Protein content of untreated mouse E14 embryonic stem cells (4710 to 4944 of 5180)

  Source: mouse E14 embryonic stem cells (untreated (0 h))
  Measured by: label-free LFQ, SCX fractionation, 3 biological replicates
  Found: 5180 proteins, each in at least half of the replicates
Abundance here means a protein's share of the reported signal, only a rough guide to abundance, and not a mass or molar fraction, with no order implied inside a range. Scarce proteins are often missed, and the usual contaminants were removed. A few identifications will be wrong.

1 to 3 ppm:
Acetoacetyl-CoA synthetase (Aacs); Palmitoyl-protein thioesterase ABHD10, mitochondrial (Abhd10); Monoacylglycerol lipase ABHD6 (Abhd6); Abl interactor 2 (Abi2); AF4/FMR2 family member 1 (Aff1); AFG1-like ATPase (Afg1l); Angiogenic factor with G patch and FHA domains 1 (Aggf1); Alpha-ketoglutarate-dependent dioxygenase alkB homolog 3 (Alkbh3); Anaphase-promoting complex subunit 2 (Anapc2); AP-4 complex subunit epsilon-1 (Ap4e1); Aprataxin and PNK-like factor (Aplf); Serine/threonine-protein kinase A-Raf (Araf); Rho GTPase-activating protein 23 (Arhgap23); Rho guanine nucleotide exchange factor 11 (Arhgef11); Splicing regulator ARVCF (Arvcf); Cyclic AMP-dependent transcription factor ATF-2 (Atf2); Autophagy-related protein 2 homolog B (Atg2b); Polyamine-transporting ATPase 13A3 (Atp13a3).
Calcium-transporting ATPase type 2C member 1 (Atp2c1); Renin receptor (Atp6ap2); Ataxin-7-like protein 3 (Atxn7l3); Breakpoint cluster region protein (Bcr); Dehydrogenase/reductase SDR family member 6 (Bdh2); Bridge-like lipid transfer protein family member 3B (Bltp3b); BolA-like protein 3 (Bola3); BLOC-1-related complex subunit 7 (Borcs7); Breast cancer metastasis-suppressor 1-like protein (Brms1l); Bone marrow stromal antigen 2 (Bst2); C2 domain-containing protein 5 (C2cd5); Carbonic anhydrase 13 (Ca13); Calcium/calmodulin-dependent protein kinase kinase 2 (Camkk2); Calmodulin-regulated spectrin-associated protein 2 (Camsap2); Probable cysteine--tRNA ligase, mitochondrial (Cars2); Caspase-7 (Casp7); Coiled-coil domain-containing protein 14 (Ccdc14); Coiled-coil domain-containing protein 174 (Ccdc174).
Cyclin-F (Ccnf); Cyclin-T2 (Ccnt2); Cell division cycle 7-related protein kinase (Cdc7); Centrosomal protein of 135 kDa (Cep135); Centrosomal protein of 170 kDa (Cep170); Centrosomal protein of 290 kDa (Cep290); Cilia- and flagella-associated protein 418 (Cfap418); Small ribosomal subunit protein mS37 (Chchd1); Protein capicua homolog (Cic); CLK4-associating serine/arginine rich protein (Clasrp); Chloride channel protein 2 (Clcn2); Dual specificity protein kinase CLK1 (Clk1); Metal transporter CNNM3 (Cnnm3); Coordinator of PRMT5 and differentiation stimulator (Coprs); Atypical kinase COQ8A, mitochondrial (Coq8a); Coronin-2B (Coro2b); Carnitine O-palmitoyltransferase 2, mitochondrial (Cpt2); Beta-catenin-interacting protein 1 (Ctnnbip1).
Protein DENND6A (Dennd6a); Desmoglein-2 (Dsg2); tRNA-dihydrouridine(20a/20b) synthase [NAD(P)+]-like (Dus4l); E3 ubiquitin-protein ligase DZIP3 (Dzip3); Ethylmalonyl-CoA decarboxylase (Echdc1); Elongator complex protein 6 (Elp6); Cytosolic endo-beta-N-acetylglucosaminidase (Engase); Band 4.1-like protein 4A (Epb41l4a); Ephrin type-B receptor 3 (Ephb3); Transcription factor ETV6 (Etv6); Exonuclease 1 (Exo1); Protein FAM107B (Fam107b); Protein FAM185A (Fam185a); Phenylalanine--tRNA ligase, mitochondrial (Fars2); F-box only protein 42 (Fbxo42); Ferredoxin-2, mitochondrial (Fdx2); Forkhead box protein O3 (Foxo3); GMP reductase 2 (Gmpr2).
Bifunctional UDP-N-acetylglucosamine 2-epimerase/N-acetylmannosamine kinase (Gne); Glycerol-3-phosphate acyltransferase 4 (Gpat4); Vasculin-like protein 1 (Gpbp1l1); Glutathione S-transferase kappa 1 (Gstk1); Beta-glucuronidase (Gusb); Serine/threonine-protein kinase haspin (Haspin); Hypoxia-inducible factor 1-alpha inhibitor (Hif1an); Protein Hook homolog 3 (Hook3); Iron-sulfur cluster assembly factor IBA57, mitochondrial (Iba57); Intraflagellar transport protein 172 homolog (Ift172); Intraflagellar transport protein 74 homolog (Ift74); Inhibitor of growth protein 2 (Ing2); T-cell immunomodulatory protein (Itfg1); KN motif and ankyrin repeat domain-containing protein 3 (Kank3); BTB/POZ domain-containing adapter for CUL3-mediated RhoA degradation protein 3 (Kctd10); Kinesin-like protein KIF3A (Kif3a); Kynurenine--oxoglutarate transaminase 1 (Kyat1); Leukemia inhibitory factor receptor (Lifr).
LIM domain-containing protein 2 (Limd2); LIM domain kinase 2 (Limk2); Lipoyl amidotransferase LIPT1, mitochondrial (Lipt1); Leucine-rich repeat protein 1 (Lrr1); Leucine-rich repeat-containing protein 20 (Lrrc20); Volume-regulated anion channel subunit LRRC8D (Lrrc8d); Leucine-rich repeat flightless-interacting protein 1 (Lrrfip1); m-AAA protease-interacting protein 1, mitochondrial (Maip1); Amine oxidase [flavin-containing] B (Maob); Microtubule-associated protein 9 (Map9); Mitogen-activated protein kinase 7 (Mapk7); Mitogen-activated protein kinase 9 (Mapk9); MAP3K12-binding inhibitory protein 1 (Mbip); Muscleblind-like protein 2 (Mbnl2/Mbnl1); GATOR2 complex protein MIOS (Mios); Myeloid leukemia factor 2 (Mlf2); Motile sperm domain-containing protein 2 (Mospd2); MRN complex-interacting protein (Mrnip).
Small ribosomal subunit protein mS40 (Mrps18b); Mitochondrial carrier homolog 1 (Mtch1); 5-formyltetrahydrofolate cyclo-ligase (Mthfs); Phosphatidylinositol-3,5-bisphosphate 3-phosphatase MTMR4 (Mtmr4); Mitochondrial translation release factor in rescue (Mtrfr); Microsomal triglyceride transfer protein large subunit (Mttp); Structure-specific endonuclease subunit MUS81 (Mus81); Unconventional myosin-XIX (Myo19); NEDD4-binding protein 2-like 2 (N4bp2l2); Asparaginyl-tRNA synthetase (Nars2); Alpha/beta-tubulin-N-acetyltransferase 9 (Nat9); Protein NDRG2 (Ndrg2); Serine/threonine-protein kinase Nek1 (Nek1); Serine/threonine-protein kinase Nek4 (Nek4); Neurite extension and migration factor (Nexmif); Nuclear transcription factor, X-box binding-like 1 (Nfxl1); Deaminated glutathione amidase (Nit1); NKAP domain containing 1 (Nkapd1).
Histone-lysine N-methyltransferase NSD2 (Nsd2); Sterol-4-alpha-carboxylate 3-dehydrogenase, decarboxylating (Nsdhl); 5'-nucleotidase domain containing 2 (Nt5dc2); Nuclear ubiquitous casein and cyclin-dependent kinase substrate 1 (Nucks1); Numb-like protein (Numbl); Mitochondrial inner membrane protein OXA1L (Oxa1l); Putative monooxygenase p33MONOX (P33monox); Paralemmin-1 (Palm); Partitioning defective 3 homolog (Pard3); POZ (BTB) and AT hook-containing zinc finger 1 (Patz1); Polycomb group RING finger protein 6 (Pcgf6); Choline-phosphate cytidylyltransferase A (Pcyt1a); Pyruvate dehydrogenase phosphatase regulatory subunit, mitochondrial (Pdpr); Pyroglutamyl-peptidase 1 (Pgpep1); Phosphorylase b kinase regulatory subunit beta (Phkb); Pyridoxal phosphate phosphatase PHOSPHO2 (Phospho2); GPI-anchor transamidase component PIGT (Pigt); Pleckstrin homology domain-containing family G member 5 (Plekhg5).
Plexin-B2 (Plxnb2); PNMA family member 6E (Pnma6e); Serine/threonine-protein phosphatase 4 regulatory subunit 3B (Ppp4r3b); PR domain zinc finger protein 10 (Prdm10); PRKR-interacting protein 1 (Prkrip1); ribose-phosphate diphosphokinase (Prps1l1); Proteasome activator complex subunit 2 (Psme2); Coiled-coil domain-containing protein R3HCC1L (R3hcc1l); R3H domain-containing protein 2 (R3hdm2); Rab5 GDP/GTP exchange factor (Rabgef1); RalA-binding protein 1 (Ralbp1); Ras-related protein Rap-2b (Rap2b); Putative ribosome-binding factor A, mitochondrial (Rbfa); Retinoblastoma-like protein 1 (Rbl1); Roquin-1 (Rc3h1); ATP-dependent DNA helicase Q4 (Recql4); Inactive rhomboid protein 2 (Rhbdf2); Regulator of microtubule dynamics protein 1 (Rmdn1).
Ribonuclease H2 subunit C (Rnaseh2c); E3 ubiquitin-protein ligase RNF168 (Rnf168); E3 ubiquitin-protein ligase RNF169 (Rnf169); E3 ubiquitin-protein ligase RNF187 (Rnf187); Protein fantom (Rpgrip1l); Protein RUFY3 (Rufy3); Phosphatidylinositol-3-phosphatase SAC1 (Sacm1l); Sal-like protein 3 (Sall3); Secernin-1 (Scrn1); Stromal cell-derived factor 2 (Sdf2); Protein sel-1 homolog 1 (Sel1l); Sentrin-specific protease 2 (Senp2); SH3 domain-containing protein 19 (Sh3d19); Histone RNA hairpin-binding protein (Slbp); Mitochondrial glutathione transporter SLC25A40 (Slc25a40); Schlafen family member 9 (Slfn9); SRA stem-loop-interacting RNA-binding protein, mitochondrial (Slirp); Sarcolemmal membrane-associated protein (Slmap).
SWI/SNF-related matrix-associated actin-dependent regulator of chromatin subfamily D member 2 (Smarcd2); Sorting nexin-15 (Snx15); Spatacsin (Spg11); Squalene monooxygenase (Sqle); Syntaxin-7 (Stx7); Syntaxin-binding protein 1 (Stxbp1); Extracellular sulfatase Sulf-2 (Sulf2); TGF-beta-activated kinase 1 and MAP3K7-binding protein 1 (Tab1); TGF-beta-activated kinase 1 and MAP3K7-binding protein 2 (Tab2); Transcription initiation factor TFIID subunit 3 (Taf3); Putative deoxyribonuclease TATDN3 (Tatdn3); TBC1 domain family member 1 (Tbc1d1); TATA box-binding protein-like 1 (Tbpl1); Activator protein 4 (Tfap4); Homeobox protein TGIF2 (Tgif2); 52 kDa repressor of the inhibitor of the protein kinase (Thap12); Rho guanine nucleotide exchange factor TIAM1 (Tiam1); Thymidine kinase, cytosolic (Tk1).
Transmembrane emp24 domain-containing protein 2 (Tmed2); Cell cycle control protein 50A (Tmem30a); Transmembrane protein 33 (Tmem33); Tropomodulin-2 (Tmod2); Torsin-1A-interacting protein 1 (Tor1aip1); TNF receptor-associated factor 4 (Traf4); Trafficking protein particle complex subunit 13 (Trappc13); tRNA (adenine(37)-N6)-methyltransferase (Trmo); Terminal uridylyltransferase 7 (Tut7); Thioredoxin reductase 3 (Txnrd3); Ubiquitin-conjugating enzyme E2 Q2 (Ube2q2); UBX domain-containing protein 2A (Ubxn2a); BRCA1-A complex subunit RAP80 (Uimc1); RING finger protein unkempt homolog (Unk); Intermembrane lipid transfer protein VPS13A (Vps13a); Vacuolar protein sorting-associated protein 37A (Vps37a); Vam6/Vps39-like protein (Vps39); WD repeat and FYVE domain-containing protein 1 (Wdfy1).
WD repeat-containing protein 37 (Wdr37); Wolframin (Wfs1); DNA repair protein complementing XP-C cells homolog (Xpc); Exportin-4 (Xpo4); Xylulose kinase (Xylb); Protein YIPF3 (Yipf3); Zinc finger and BTB domain-containing protein 14 (Zbtb14); Zinc finger CCCH-type antiviral protein 1-like (Zc3hav1l); Zinc finger CCHC domain-containing protein 17 (Zcchc17); Zinc finger CCHC domain-containing protein 9 (Zcchc9); Zinc finger protein 459 (Zfp459); Zinc finger protein 961 (Zfp961); Zinc finger MIZ domain-containing protein 2 (Zmiz2); CAAX prenyl protease 1 homolog (Zmpste24); Zinc finger protein 131 (Znf131); Zinc finger protein 148 (Znf148); E3 SUMO-protein ligase ZNF451 (Znf451); Zinc finger protein 655 (Znf655).
Zinc finger protein 687 (Znf687).